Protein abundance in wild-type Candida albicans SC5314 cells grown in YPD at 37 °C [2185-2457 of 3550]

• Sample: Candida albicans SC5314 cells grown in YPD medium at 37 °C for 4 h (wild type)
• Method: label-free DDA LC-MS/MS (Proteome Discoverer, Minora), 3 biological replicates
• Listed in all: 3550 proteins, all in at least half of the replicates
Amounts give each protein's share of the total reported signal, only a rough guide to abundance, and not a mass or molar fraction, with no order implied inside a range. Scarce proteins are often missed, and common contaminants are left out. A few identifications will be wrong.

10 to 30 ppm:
• Aminotran_1_2 domain-containing protein (AAT21)
• AFF3
• Altered inheritance of mitochondria protein 24, mitochondrial (AIM24)
• CAP-Gly domain-containing protein (ALF1)
• Alpha-1,3/1,6-mannosyltransferase ALG2 (ALG2)
• Arginosuccinase (ARG4)
• Acetylornithine aminotransferase, mitochondrial (ARG8)
• Histone chaperone ASF1 (ASF1)
• Epsilon-trimethyllysine 2-oxoglutarate dioxygenase (BBH2)
• Bifunctional AAA family ATPase chaperone/translocase (BCS1)
• Uncharacterized protein (BNI5)
• C2H2-type domain-containing protein (BUD20)
• 4F5 domain-containing protein (CAALFM_C102770WA)
• Ribosome biogenesis protein SLX9 (CAALFM_C206850WA)
• GPN-loop GTPase 3 (CAALFM_C406790WA)
• rRNA-processing protein EFG1 (CAALFM_C504910WA)
• BolA-like protein (CAALFM_CR00430CA)
• Nicotinamidase (CaJ7_0402)
• Cytochrome b5 heme-binding domain-containing protein (CaO19.1034)
• CYCLIN domain-containing protein (CaO19.1041)
• SUI1 domain-containing protein (CaO19.11640)
• UBX domain-containing protein (CaO19.11908)
• E3 ubiquitin-protein ligase listerin (CaO19.1217)
• Oxidant-induced cell-cycle arrest protein 5 (CaO19.12897)
• RING-type domain-containing protein (CaO19.13121)
• Putative serine/threonine-protein phosphatase (CaO19.13999)
• Uncharacterized protein (CaO19.1477)
• Protein BIG1 (CaO19.1597)
• DUF1749-domain-containing protein (CaO19.1637)
• Uncharacterized protein (CaO19.1658)
• PI31_Prot_C domain-containing protein (CaO19.1785)
• Uncharacterized protein (CaO19.199)
• 3'-5'-exodeoxyribonuclease (CaO19.2541)
• Cytokin_check_N domain-containing protein (CaO19.267)
• RWD domain-containing protein (CaO19.3273)
• LIM zinc-binding domain-containing protein (CaO19.3501)
• Protein phosphatase regulator (CaO19.3555)
• Non-structural maintenance of chromosomes element 1 homolog (CaO19.3965)
• PH domain-containing protein (CaO19.4043)
• Mitochondrial inner membrane i-AAA protease supercomplex subunit MGR3 (CaO19.4357)
• DUF4149 domain-containing protein (CaO19.4947)
• ATP pyrophosphate-lyase (CaO19.5151)
• Putative lipoate-protein ligase A (CaO19.5566)
• Armadillo-like helical domain-containing protein (CaO19.5852)
• PCI domain-containing protein (CaO19.6024)
• Septicolysin (CaO19.716)
• Uncharacterized protein (CaO19.7443)
• CinA C-terminal domain-containing protein (CaO19.8659)
• Phosphate-sensing transcription factor (CaO19.8838)
• Cu/Pi carrier (CaO19.8973)
• Ca(2+)-binding ATP:ADP antiporter (CaO19.8981)
• Pyridoxal kinase (CaO19.9387)
• Phenylalanyl-tRNA synthetase (CaO19.9587)
• DNA-directed DNA polymerase delta subunit (CDC1)
• Rho family GTPase (CDC422)
• Cdl1p (CDL1)
• HSP70/90 family co-chaperone (CNS1)
• CRAL-TRIO domain-containing protein (CSR1)
• Uncharacterized protein (CVB1)
• Dal81p (DAL81)
• Seryl-tRNA synthetase (DIA4)
• Spliceosomal protein DIB1 (DIB1)
• Uncharacterized protein (ERV41)
• Fcr1p (FCR1)
• Monothiol glutaredoxin (GRX5)
• 3'(2'),5'-bisphosphate nucleotidase 2 (HAL22)
• Ribosome dissociation factor GTPase (HBS1)
• Histone deacetylase (HOS2)
• Ifg3p (IFG3)
• Irr1p (IRR1)
• Isa2p (ISA2)
• Kre9p (KRE9)
• Serine C-palmitoyltransferase (LCB2)
• Transcription factor of morphogenesis MCM1 (MCM1)
• Mid1p (MID1)
• Alpha-1,6-mannosyltransferase (MNN11)
• MNN4
• Mannan polymerase complex subunit MNN9 (MNN9)
• DNA mismatch repair protein MSH3 (MSH3)
• 1-phosphatidylinositol-4-phosphate 5-kinase (MSS4)
• Tyrosine--tRNA ligase (MSY1)
• tRNA modification protein (MTO1)
• Glucosamine-6-phosphate isomerase (NAG1)
• Nfu_N domain-containing protein (NFU1)
• SnoRNA-binding rRNA-processing protein (NOP14)
• Dolichyl-diphosphooligosaccharide--protein glycosyltransferase subunit OST2 (OST2)
• Prefoldin subunit 3 (PAC10)
• Peroxisome biogenesis protein (PEX30)
• AAA family ATPase peroxin 6 (PEX6)
• Protein kinase C (PKC1)
• Dolichyl-phosphate-mannose--protein mannosyltransferase 4 (PMT4)
• Pyrophosphate phospho-hydrolase (PPA2)
• Pre-mRNA-processing ATP-dependent RNA helicase PRP5 (PRP5)
• RNA-processing protein (PTA1)
• Flap endonuclease 1 (RAD27)
• DNA-directed RNA polymerase subunit (RPO3)
• 40S ribosomal protein S27 (RPS27A)
• Uncharacterized protein (RRP7)
• Uncharacterized protein (SAP155)
• Uncharacterized protein (SCD5)
• Serine/threonine-protein kinase SCH9 (SCH9)
• Exocyst complex component Sec8 (SEC8)
• U1 small nuclear ribonucleoprotein component SNU71 (SNU71)
• rRNA-processing protein (SOF1)
• Sok1p (SOK1)
• COMPASS subunit protein (SWD1)
• Transcription initiation factor IIF subunit beta (TFG2)
• DNA topoisomerase I (TOP1)
• Polynucleotide adenylyltransferase (TRF4)
• tRNA (guanine(26)-N(2))-dimethyltransferase (TRM1)
• tRNA (adenine(58)-N(1))-methyltransferase catalytic subunit TRM61 (TRM61)
• Transcriptional regulator of yeast form adherence 3 (TRY3)
• Uncharacterized protein (VPS45)
• GDP-mannose transporter (VRG4)
• V-SNARE protein (VTI1)
• RNA-binding protein VTS1 (VTS1)
• ANK_REP_REGION domain-containing protein (YAR1)

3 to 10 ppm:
• Protein kinase (ABC1)
• Methyltransferase-like protein (ABP140)
• Adherence factor (ADF1)
• Putative ATP-dependent permease (ADP1)
• ADP-ribosylation factor GTPase-activating protein (AGE1)
• Age2p (AGE2)
• Ago1p (AGO1)
• Altered inheritance of mitochondria protein 23, mitochondrial (AIM23)
• Mitochondrial thiamine pyrophosphate carrier 1 (ANT1)
• Arf family GTPase (ARL3)
• Cell wall acid trehalase ATC1 (ATC1)
• Atf1p (ATF1)
• Ubiquitin-like protein ATG12 (ATG12)
• Blood-induced peptide 1 (BLP1)
• Boi2p (BOI2)
• Negative cofactor 2 transcription regulator complex subunit (BUR6)
• DUF1748-domain-containing protein (CAALFM_C302270WA)
• Putative mitochondrial 54S ribosomal protein (CAALFM_C500320WA)
• PH domain-containing protein (CAF120)
• Endopolyphosphatase (CaJ7_0116)
• Uncharacterized protein (CaJ7_0344)
• GPN-loop GTPase 2 (CaO19.10678)
• Uncharacterized protein (CaO19.10819)
• Altered inheritance rate of mitochondria protein 29 (CaO19.11012)
• Ran-specific GTPase-activating protein 30 (CaO19.12470)
• Uncharacterized protein (CaO19.1301)
• Uncharacterized protein (CaO19.13052)
• Altered inheritance of mitochondria protein 24, mitochondrial (CaO19.1440)
• Autophagy-related protein 33 (CaO19.1764)
• ATP-binding cassette transporter (CaO19.1784)
• Mediator of RNA polymerase II transcription subunit 5 (CaO19.1808)
• Ribosome quality control complex subunit 1 (CaO19.1864)
• Meiotic recombination directing protein (CaO19.1865)
• Putative uridine kinase (CaO19.2487)
• Prolyl-tRNA synthetase (CaO19.2533)
• GTP-Rho binding exocyst subunit (CaO19.2913)
• C2H2-type domain-containing protein (CaO19.2961)
• Phospholipid-transporting ATPase (CaO19.323)
• Rho-GAP domain-containing protein (CaO19.3453)
• FXNA-related family protease 1 (CaO19.374)
• Uncharacterized protein (CaO19.3804)
• Uncharacterized protein (CaO19.3914)
• Nudix hydrolase domain-containing protein (CaO19.4112)
• RNA polymerase II-associated protein RBA50 (CaO19.4133)
• Uncharacterized protein (CaO19.4263)
• Uncharacterized protein (CaO19.4340)
• GLOBIN domain-containing protein (CaO19.4459)
• Uncharacterized protein (CaO19.4595)
• Stress-responsive transcriptional activator (CaO19.4752)
• Uncharacterized protein (CaO19.5020)
• Uncharacterized protein (CaO19.5227)
• Skg3/CAF120-like PH-like domain-containing protein (CaO19.5799)
• SWIB domain-containing protein (CaO19.6013)
• Protein arginine methyltransferase NDUFAF7 (CaO19.6152)
• Fcf2 domain-containing protein (CaO19.6175)
• Uncharacterized protein (CaO19.6205)
• Putative oxidoreductase (CaO19.6233)
• Mto2p-binding domain-containing protein (CaO19.6583)
• Uncharacterized protein (CaO19.6786)
• NADH dehydrogenase [ubiquinone] 1 alpha subcomplex subunit 1 (CaO19.6887)
• Striatin domain-containing protein (CaO19.7321)
• Cationic amino acid transporter (CaO19.7370)
• Protein kinase domain-containing protein (CaO19.765)
• Uncharacterized protein (CaO19.831)
• Ino eighty subunit 1 (CaO19.835)
• ESCRT-III subunit protein (CaO19.8516)
• EF-hand domain-containing protein (CaO19.9726)
• Cap4p (CAP4)
• Cdc73p (CDC73)
• Cfl2p (CFL2)
• Casein kinase II subunit beta (CKB1)
• Transcriptional regulator CRZ1 (CRZ1)
• Heat shock transcription factor (CTA8)
• Cup2p (CUP2)
• Uncharacterized protein (DID2)
• RNA helicase (ECM16)
• Cell surface GPI-anchored protein ECM33 (ECM331)
• Bifunctional diacylglycerol cholinephosphotransferase/ethanolaminephosphotransferase (EPT1)
• Ergosterol biosynthetic protein 28 (ERG28)
• Lanosterol synthase (ERG7)
• Elongation of fatty acids protein (FEN1)
• Mediator of RNA polymerase II transcription subunit 15 (Gal11)
• Amino-acid permease GAP6 (GAP6)
• Gds1p (GDS1)
• Major glycerophosphoinositol permease GIT3 (GIT3)
• PDZ GRASP-type domain-containing protein (GRH1)
• Oxidant-induced cell-cycle arrest protein 5 (GYP7)
• Transcriptional activator HAP2 (HAP2)
• Hpc2p (HPC2)
• Putative serine/threonine protein kinase (HRK1)
• N-acetylglucosamine kinase 1 (HXK1)
• Uncharacterized protein (HYZ99)
• Isoamyl acetate-hydrolyzing esterase (IAH1)
• Elongator complex protein 5 (IKI1)
• Pre-rRNA-processing protein IPI1-1 (IPI1)
• IMP-specific 5'-nucleotidase 1 (ISN1)
• Iron-sulfur cluster assembly protein (ISU1)
• PUM-HD domain-containing protein (JSN1)
• Spindle assembly checkpoint component MAD2 (MAD2)
• Mediator of RNA polymerase II transcription subunit 7 (MED7)
• MMS19 nucleotide excision repair protein (MET18)
• Mhp1p (MHP1)
• Putative mannosyltransferase (MNT4)
• Mitochondrial 54S ribosomal protein YmL47 (MRPL16)
• AAA domain-containing protein (MSP1)
• Ethionine resistance-conferring protein 1 (MTE1)
• Exosome non-catalytic core subunit (MTR3)
• Putative nitronate monooxygenase (NPD1)
• Peroxin-1 (PEX1)
• Pho91p (PHO91)
• Phosphatidylinositol 4-kinase PIK1a (PIKA)
• CDP-diacylglycerol--inositol 3-phosphatidyltransferase (PIS1)
• Peptide-N(4)-(N-acetyl-beta-glucosaminyl)asparagine amidase (PNG1)
• Glutamate 5-kinase (PRO1)
• Prp39p (PRP39)
• Phosphatidylserine decarboxylase proenzyme 1, mitochondrial (PSD1)
• Cytochrome b-c1 complex subunit 10, mitochondrial (QCR10)
• SsDNA endodeoxyribonuclease (RAD13)
• Rax1p (RAX1)
• Rcy1p (RCY1)
• Repressor of filamentous growth 1 (RFG1)
• Rho family guanine nucleotide exchange factor (ROM2)
• Glucan 1\3-alpha-glucosidase ROT2 (ROT2)
• DNA-directed RNA polymerases I, II, and III subunit RPABC1 (RPB5)
• DNA-directed RNA polymerase III subunit (RPC37)
• rRNA biogenesis protein RRP36 (RRP36)
• Ribosomal RNA-processing protein 8 (RRP8)
• Phospholipid-translocating ATPase (RSB11)
• Rtg3p (RTG3)
• NEDD8 family protein (RUB1)
• Exocyst complex component Sec10 (SEC10)
• Histone-lysine N-methyltransferase, H3 lysine-36 specific (SET2)
• Histone-lysine N-methyltransferase SET5 (SET5)
• Transcription factor SFL1 (SFL1)
• Sgd1p (SGD1)
• Structural maintenance of chromosomes protein (SMC2)
• Vacuolar-sorting protein SNF7 (SNF7)
• Signal peptidase subunit 3 (SPC3)
• Ras family GTPase (SPG1)
• SAGA complex subunit (SPT8)
• Protein-serine/threonine phosphatase (SSU72)
• Stb3p (STB3)
• Cystathionine gamma-synthase (STR2)
• Cystathionine beta-lyase (STR3)
• Secreted beta-glucosidase SUN41 (SUN41)
• Swi1p (SWI1)
• Transcription factor TBF1 (TBF1)
• Tcc1p (TCC1)
• tRNA (guanine-N(7)-)-methyltransferase (TRM8)
• RRM domain-containing protein (UAF1)
• Uridine kinase (URK1)
• Vacuolar protein sorting-associated protein 27 (VPS27)
• VPS60
• Uncharacterized protein (WHI2)
• Condensin subunit (YCG1)
• Zds1p (ZDS1)